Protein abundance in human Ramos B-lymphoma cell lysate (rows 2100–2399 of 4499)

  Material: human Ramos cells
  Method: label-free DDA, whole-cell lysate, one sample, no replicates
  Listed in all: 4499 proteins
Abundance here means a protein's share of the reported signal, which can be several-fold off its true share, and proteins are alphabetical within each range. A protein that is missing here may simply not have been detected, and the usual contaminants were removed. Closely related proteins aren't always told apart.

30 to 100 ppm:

| symbol | name |
| --- | --- |
| AAAS | Aladin |
| ACAD9 | Complex I assembly factor ACAD9, mitochondrial |
| ACOT2 | Acyl-coenzyme A thioesterase 2, mitochondrial |
| ACY3 | N-acyl-aromatic-L-amino acid amidohydrolase (carboxylate-forming) |
| AK3 | GTP:AMP phosphotransferase AK3, mitochondrial |
| AKAP8 | A-kinase anchor protein 8 |
| AMPD2 | AMP deaminase 2 |
| ANAPC1 | Anaphase-promoting complex subunit 1 |
| ARF6 | ADP-ribosylation factor 6 |
| ARID1A | AT-rich interactive domain-containing protein 1A |
| ARPP19 | cAMP-regulated phosphoprotein 19 |
| ATP2A3 | Sarcoplasmic/endoplasmic reticulum calcium ATPase 3 |
| ATP6V1H | V-type proton ATPase subunit H |
| BACC1 | BPTF-associated chromatin complex component 1 |
| BAG2 | BAG family molecular chaperone regulator 2 |
| BAG5 | BAG family molecular chaperone regulator 5 |
| BID | BH3-interacting domain death agonist |
| CBL | E3 ubiquitin-protein ligase CBL |
| CD37 | Leukocyte antigen CD37 |
| CKS2 | Cyclin-dependent kinases regulatory subunit 2 |
| CLASP2 | CLIP-associating protein 2 |
| CMTR1 | Cap-specific mRNA (nucleoside-2'-O-)-methyltransferase 1 |
| COMMD9 | COMM domain-containing protein 9 |
| COX5B | Cytochrome c oxidase subunit 5B, mitochondrial |
| CPOX | Oxygen-dependent coproporphyrinogen-III oxidase, mitochondrial |
| CPSF4 | Cleavage and polyadenylation specificity factor subunit 4 |
| CTSZ | Cathepsin Z |
| DCPS | m7GpppX diphosphatase |
| DHX8 | ATP-dependent RNA helicase DHX8 |
| DNAJC9 | DnaJ homolog subfamily C member 9 |
| EIF4E2 | Eukaryotic translation initiation factor 4E type 2 |
| ERC1 | ELKS/Rab6-interacting/CAST family member 1 |
| ERI3 | ERI1 exoribonuclease 3 |
| FAF2 | FAS-associated factor 2 |
| GM2A | Ganglioside GM2 activator |
| GOLGA3 | Golgin subfamily A member 3 |
| GTF2E1 | General transcription factor IIE subunit 1 |
| HACL1 | 2-hydroxyacyl-CoA lyase 1 |
| HEATR3 | HEAT repeat-containing protein 3 |
| HGS | Hepatocyte growth factor-regulated tyrosine kinase substrate |
| HIBADH | 3-hydroxyisobutyrate dehydrogenase, mitochondrial |
| HYPK | Huntingtin-interacting protein K |
| IDH3G | Isocitrate dehydrogenase [NAD] subunit gamma, mitochondrial |
| LANCL2 | LanC-like protein 2 |
| LARS2 | Leucine--tRNA ligase, mitochondrial |
| M6PR | Cation-dependent mannose-6-phosphate receptor |
| MACF1 | Microtubule-actin cross-linking factor 1, isoforms 1/2/3/4/5 |
| MAK16 | Protein MAK16 homolog |
| MARCKSL1 | MARCKS-related protein |
| MCAT | Malonyl-CoA-acyl carrier protein transacylase, mitochondrial |
| MDN1 | Midasin |
| MFAP1 | Microfibrillar-associated protein 1 |
| MIEN1 | Migration and invasion enhancer 1 |
| MRPL14 | Large ribosomal subunit protein uL14m |
| MRPL48 | Large ribosomal subunit protein mL48 |
| MTCH2 | Mitochondrial carrier homolog 2 |
| NCK1 | SH2/SH3 adapter protein NCK1 |
| NDUFA4 | Cytochrome c oxidase subunit NDUFA4 |
| NDUFA5 | NADH dehydrogenase [ubiquinone] 1 alpha subcomplex subunit 5 |
| NDUFA8 | NADH dehydrogenase [ubiquinone] 1 alpha subcomplex subunit 8 |
| NDUFB3 | NADH dehydrogenase [ubiquinone] 1 beta subcomplex subunit 3 |
| NOA1 | Nitric oxide-associated protein 1 |
| NOB1 | RNA-binding protein NOB1 |
| NSDHL | Sterol-4-alpha-carboxylate 3-dehydrogenase, decarboxylating |
| NUBP2 | Cytosolic Fe-S cluster assembly factor NUBP2 |
| NUDT3 | Diphosphoinositol polyphosphate phosphohydrolase 1 |
| NUDT9 | ADP-ribose pyrophosphatase, mitochondrial |
| OSBPL9 | Oxysterol-binding protein-related protein 9 |
| PDXP | Chronophin |
| PFN2 | Profilin-2 |
| PLEC | Plectin |
| PPWD1 | Peptidylprolyl isomerase domain and WD repeat-containing protein 1 |
| PRCC | Proline-rich protein PRCC |
| PRCP | Lysosomal Pro-X carboxypeptidase |
| PRKCD | Protein kinase C delta type |
| PRKCI | Protein kinase C iota type |
| PSMD5 | 26S proteasome non-ATPase regulatory subunit 5 |
| PWP2 | Periodic tryptophan protein 2 homolog |
| RBM12B | RNA-binding protein 12B |
| REPS1 | RalBP1-associated Eps domain-containing protein 1 |
| RHEB | GTP-binding protein Rheb |
| RPP40 | Ribonuclease P protein subunit p40 |
| RPRD2 | Regulation of nuclear pre-mRNA domain-containing protein 2 |
| RRBP1 | Ribosome-binding protein 1 |
| RTN4IP1 | NAD(P)H oxidoreductase RTN4IP1, mitochondrial |
| SAR1B | Small COPII coat GTPase SAR1B |
| SCRN2 | Secernin-2 |
| SEL1L | Protein sel-1 homolog 1 |
| SH3BP1 | SH3 domain-binding protein 1 |
| SLC1A4 | Neutral amino acid transporter A |
| SREK1 | Splicing regulatory glutamine/lysine-rich protein 1 |
| SUGP2 | SURP and G-patch domain-containing protein 2 |
| SUZ12 | Polycomb protein SUZ12 |
| SYK | Tyrosine-protein kinase SYK |
| SYMPK | Symplekin |
| TECR | Very-long-chain enoyl-CoA reductase |
| TERF2 | Telomeric repeat-binding factor 2 |
| TOE1 | Target of EGR1 protein 1 |
| TRMT1 | tRNA (guanine(26)-N(2))-dimethyltransferase |
| TXNL4A | Thioredoxin-like protein 4A |
| UBE2A | Ubiquitin-conjugating enzyme E2 A |
| UBE4A | Ubiquitin conjugation factor E4 A |
| UQCRB | Cytochrome b-c1 complex subunit 7 |
| WASF2 | Actin-binding protein WASF2 |
| WDR3 | WD repeat-containing protein 3 |
| WDR33 | pre-mRNA 3' end processing protein WDR33 |
| XAB2 | Pre-mRNA-splicing factor SYF1 |
| ZC3H18 | Zinc finger CCCH domain-containing protein 18 |
| ZC3H8 | Zinc finger CCCH domain-containing protein 8 |
| ZNF638 | Zinc finger protein 638 |

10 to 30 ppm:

| symbol | name |
| --- | --- |
| AATF | Protein AATF |
| ABLIM1 | Actin-binding LIM protein 1 |
| ACSL3 | Fatty acid CoA ligase Acsl3 |
| ADPRS | ADP-ribosylhydrolase ARH3 |
| AHCTF1 | Protein ELYS |
| AKAP13 | A-kinase anchor protein 13 |
| AKAP8L | A-kinase anchor protein 8-like |
| ANKZF1 | tRNA endonuclease ANKZF1 |
| APMAP | Adipocyte plasma membrane-associated protein |
| ARF4 | ADP-ribosylation factor 4 |
| ARFGEF1 | Brefeldin A-inhibited guanine nucleotide-exchange protein 1 |
| ARL1 | ADP-ribosylation factor-like protein 1 |
| ARMC1 | Armadillo repeat-containing protein 1 |
| ATP6V1F | V-type proton ATPase subunit F |
| BAG1 | BAG family molecular chaperone regulator 1 |
| BAX | Apoptosis regulator BAX |
| BCL7A | B-cell CLL/lymphoma 7 protein family member A |
| BDH1 | D-beta-hydroxybutyrate dehydrogenase, mitochondrial |
| BIRC5 | Baculoviral IAP repeat-containing protein 5 |
| BMS1 | Ribosome biogenesis protein BMS1 homolog |
| BPTF | Nucleosome-remodeling factor subunit BPTF |
| C12orf57 | Protein C10 |
| CCDC43 | Coiled-coil domain-containing protein 43 |
| CCDC86 | Coiled-coil domain-containing protein 86 |
| CD22 | B-cell receptor CD22 |
| CDC16 | Cell division cycle protein 16 homolog |
| CHLSN | Protein cholesin |
| CHMP4A | Charged multivesicular body protein 4a |
| CHMP7 | Charged multivesicular body protein 7 |
| CLP1 | Polyribonucleotide 5'-hydroxyl-kinase Clp1 |
| CNOT2 | CCR4-NOT transcription complex subunit 2 |
| CNOT3 | CCR4-NOT transcription complex subunit 3 |
| COA6 | Cytochrome c oxidase assembly factor 6 homolog |
| COA7 | Cytochrome c oxidase assembly factor 7 |
| COPS7A | COP9 signalosome complex subunit 7a |
| CRNKL1 | Crooked neck-like protein 1 |
| CRYBG1 | Beta/gamma crystallin domain-containing protein 1 |
| CTDP1 | RNA polymerase II subunit A C-terminal domain phosphatase |
| CUL5 | Cullin-5 |
| DDX20 | Probable ATP-dependent RNA helicase DDX20 |
| DDX41 | Probable ATP-dependent RNA helicase DDX41 |
| DICER1 | Endoribonuclease Dicer |
| EDC3 | Enhancer of mRNA-decapping protein 3 |
| EIF1B | Eukaryotic translation initiation factor 1b |
| ELP2 | Elongator complex protein 2 |
| EMC1 | ER membrane protein complex subunit 1 |
| ENDOG | Endonuclease G, mitochondrial |
| ESF1 | ESF1 homolog |
| EXOSC5 | Exosome complex component RRP46 |
| EXOSC6 | Exosome complex component MTR3 |
| F11R | Junctional adhesion molecule A |
| FAH | Fumarylacetoacetase |
| FAR1 | Fatty acyl-CoA reductase 1 |
| FLOT1 | Flotillin-1 |
| FLOT2 | Flotillin-2 |
| FMR1 | Fragile X messenger ribonucleoprotein 1 |
| FNBP4 | Formin-binding protein 4 |
| FTSJ1 | tRNA (cytidine(32)/guanosine(34)-2'-O)-methyltransferase |
| FYTTD1 | UAP56-interacting factor |
| GALK2 | N-acetylgalactosamine kinase |
| GAMT | Guanidinoacetate N-methyltransferase |
| GATAD2B | Transcriptional repressor p66-beta |
| GGA2 | ADP-ribosylation factor-binding protein GGA2 |
| GMDS | GDP-mannose 4,6 dehydratase |
| GNB1L | Guanine nucleotide-binding protein subunit beta-like protein 1 |
| GNPNAT1 | Glucosamine 6-phosphate N-acetyltransferase |
| GNS | N-acetylglucosamine-6-sulfatase |
| GOLGB1 | Golgin subfamily B member 1 |
| GPALPP1 | GPALPP motifs-containing protein 1 |
| GPCPD1 | Glycerophosphocholine phosphodiesterase GPCPD1 |
| GPD2 | Glycerol-3-phosphate dehydrogenase, mitochondrial |
| GTSF1 | Gametocyte-specific factor 1 |
| GYS1 | Glycogen [starch] synthase, muscle |
| HDHD2 | Haloacid dehalogenase-like hydrolase domain-containing protein 2 |
| HSPA13 | Heat shock 70 kDa protein 13 |
| HTRA2 | Serine protease HTRA2, mitochondrial |
| ICAM2 | Intercellular adhesion molecule 2 |
| INPP5D | Phosphatidylinositol 3,4,5-trisphosphate 5-phosphatase 1 |
| IPO11 | Importin-11 |
| ITSN2 | Intersectin-2 |
| JMJD6 | Bifunctional arginine demethylase and lysyl-hydroxylase JMJD6 |
| KIF3A | Kinesin-like protein KIF3A |
| KIFAP3 | Kinesin-associated protein 3 |
| KIFC1 | Kinesin-like protein KIFC1 |
| KRI1 | Protein KRI1 homolog |
| LAMTOR3 | Ragulator complex protein LAMTOR3 |
| LSG1 | Large subunit GTPase 1 homolog |
| LSM1 | U6 snRNA-associated Sm-like protein LSm1 |
| MARS2 | Methionine--tRNA ligase, mitochondrial |
| METTL3 | N(6)-adenosine-methyltransferase catalytic subunit METTL3 |
| MOB4 | MOB-like protein phocein |
| MRFAP1 | MORF4 family-associated protein 1 |
| MRPL20 | Large ribosomal subunit protein bL20m |
| MRPL40 | Large ribosomal subunit protein mL40 |
| MRPL55 | Large ribosomal subunit protein mL55 |
| MRPS10 | Small ribosomal subunit protein uS10m |
| MRPS18A | Large ribosomal subunit protein mL66 |
| MRPS33 | Small ribosomal subunit protein mS33 |
| MTR | Methionine synthase |
| MTX2 | Metaxin-2 |
| MYO1D | Unconventional myosin-Id |
| NAGA | Alpha-N-acetylgalactosaminidase |
| NAPG | Gamma-soluble NSF attachment protein |
| NARS2 | Asparaginyl-tRNA synthetase |
| NCF4 | Neutrophil cytosol factor 4 |
| NCOA7 | Nuclear receptor coactivator 7 |
| NDUFA10 | NADH dehydrogenase [ubiquinone] 1 alpha subcomplex subunit 10, mitochondrial |
| NDUFB9 | NADH dehydrogenase [ubiquinone] 1 beta subcomplex subunit 9 |
| NEK9 | Serine/threonine-protein kinase Nek9 |
| NEMF | Ribosome quality control complex subunit NEMF |
| NOC4L | Nucleolar complex protein 4 homolog |
| NUDT2 | Bis(5'-nucleosyl)-tetraphosphatase [asymmetrical] |
| NUP107 | Nuclear pore complex protein Nup107 |
| NUP160 | Nuclear pore complex protein Nup160 |
| NUP35 | Nucleoporin NUP35 |
| P4HA1 | Prolyl 4-hydroxylase subunit alpha-1 |
| PAIP1 | Polyadenylate-binding protein-interacting protein 1 |
| PAWR | PRKC apoptosis WT1 regulator protein |
| PCF11 | Pre-mRNA cleavage complex 2 protein Pcf11 |
| PDLIM5 | PDZ and LIM domain protein 5 |
| PEX19 | Peroxisomal biogenesis factor 19 |
| PGAM5 | Serine/threonine-protein phosphatase PGAM5, mitochondrial |
| PHF5A | PHD finger-like domain-containing protein 5A |
| PIH1D1 | PIH1 domain-containing protein 1 |
| PIP4K2C | Phosphatidylinositol 5-phosphate 4-kinase type-2 gamma |
| POLE4 | DNA polymerase epsilon subunit 4 |
| POLR1B | DNA-directed RNA polymerase I subunit RPA2 |
| POLR1D | DNA-directed RNA polymerases I and III subunit RPAC2 |
| POR | NADPH--cytochrome P450 reductase |
| PPP2R5C | Serine/threonine-protein phosphatase 2A 56 kDa regulatory subunit gamma isoform |
| PREB | Guanine nucleotide-exchange factor SEC12 |
| PRKAR1A | cAMP-dependent protein kinase type I-alpha regulatory subunit |
| PRKCA | Protein kinase C alpha type |
| PTER | N-acetyltaurine hydrolase |
| PTK2B | Protein-tyrosine kinase 2-beta |
| PYCR3 | Pyrroline-5-carboxylate reductase 3 |
| QDPR | Dihydropteridine reductase |
| RFC3 | Replication factor C subunit 3 |
| RIOK2 | Serine/threonine-protein kinase RIO2 |
| RNGTT | mRNA-capping enzyme |
| RNMT | mRNA cap guanine-N(7) methyltransferase |
| RPL7L1 | Ribosomal protein uL30-like |
| RPRD1A | Regulation of nuclear pre-mRNA domain-containing protein 1A |
| RRP7A | Ribosomal RNA-processing protein 7 homolog A |
| RTN3 | Reticulon-3 |
| SCPEP1 | Retinoid-inducible serine carboxypeptidase |
| SEC24A | Protein transport protein Sec24A |
| SEC63 | Translocation protein SEC63 homolog |
| SH3BGRL3 | SH3 domain-binding glutamic acid-rich-like protein 3 |
| SH3GL1 | Endophilin-A2 |
| SH3GLB2 | Endophilin-B2 |
| SHOC2 | Leucine-rich repeat protein SHOC-2 |
| SIN3A | Paired amphipathic helix protein Sin3a |
| SKIC3 | Superkiller complex protein 3 |
| SLC25A1 | Tricarboxylate transport protein, mitochondrial |
| SLC25A13 | Electrogenic aspartate/glutamate antiporter SLC25A13, mitochondrial |
| SLK | STE20-like serine/threonine-protein kinase |
| SNRNP27 | U4/U6.U5 small nuclear ribonucleoprotein 27 kDa protein |
| SNX27 | Sorting nexin-27 |
| SRSF6 | Serine/arginine-rich splicing factor 6 |
| STK24 | Serine/threonine-protein kinase 24 |
| STRN | Striatin |
| STT3B | Dolichyl-diphosphooligosaccharide--protein glycosyltransferase subunit STT3B |
| TANK | TRAF family member-associated NF-kappa-B activator |
| TBC1D5 | TBC1 domain family member 5 |
| TBPL1 | TATA box-binding protein-like 1 |
| TCF3 | Transcription factor E2-alpha |
| TDP2 | Tyrosyl-DNA phosphodiesterase 2 |
| THOC7 | THO complex subunit 7 |
| THUMPD3 | tRNA (guanine(6)-N(2))-methyltransferase THUMP3 |
| TMED7 | Transmembrane emp24 domain-containing protein 7 |
| TOMM6 | Mitochondrial import receptor subunit TOM6 homolog |
| TRIP13 | Pachytene checkpoint protein 2 homolog |
| TSC22D4 | TSC22 domain family protein 4 |
| TWF1 | Twinfilin-1 |
| UBFD1 | Ubiquitin domain-containing protein UBFD1 |
| URM1 | Ubiquitin-related modifier 1 |
| USP16 | Ubiquitin carboxyl-terminal hydrolase 16 |
| USP34 | Ubiquitin carboxyl-terminal hydrolase 34 |
| UTP14A | U3 small nucleolar RNA-associated protein 14 homolog A |
| VPS13C | Intermembrane lipid transfer protein VPS13C |
| WASHC4 | WASH complex subunit 4 |
| WEE1 | Wee1-like protein kinase |
| XPNPEP3 | Xaa-Pro aminopeptidase 3 |
| ZBTB8OS | Protein archease |
| ZC3H4 | Zinc finger CCCH domain-containing protein 4 |
| ZMYND8 | MYND-type zinc finger-containing chromatin reader ZMYND8 |
| ZNF598 | E3 ubiquitin-protein ligase ZNF598 |
| ZNG1B | Zinc-regulated GTPase metalloprotein activator 1B |
| ZW10 | Centromere/kinetochore protein zw10 homolog |